== Metabolites in culture medium of human SGBS adipocytes differentiated with or without rosiglitazone ==

Human SGBS preadipocytes were differentiated for 12 days with or without rosiglitazone, a PPARG agonist that promotes fat-cell formation. The culture medium was replaced every second day. Metabolites in the spent medium were then measured by targeted LC-MS.

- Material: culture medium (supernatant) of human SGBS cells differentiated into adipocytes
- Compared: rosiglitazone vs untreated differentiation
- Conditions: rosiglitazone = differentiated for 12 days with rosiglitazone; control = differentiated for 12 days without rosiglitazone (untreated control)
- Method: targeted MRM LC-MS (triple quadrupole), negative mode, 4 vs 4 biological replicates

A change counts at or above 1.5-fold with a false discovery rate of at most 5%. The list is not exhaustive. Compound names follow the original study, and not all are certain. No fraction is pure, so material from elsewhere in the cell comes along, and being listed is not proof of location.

Of 6 compounds compared, 2 were higher and none lower in “rosiglitazone” than in “control”.

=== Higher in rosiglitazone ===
- Alanine; 2.9x, 4/4 agree
- Lactic acid; 2.7x, 4/4 agree

Lactate and alanine, both made from pyruvate and released by cells, accumulate in medium from rosiglitazone-treated cells. This is consistent with higher glycolytic output from more fully differentiated adipocytes.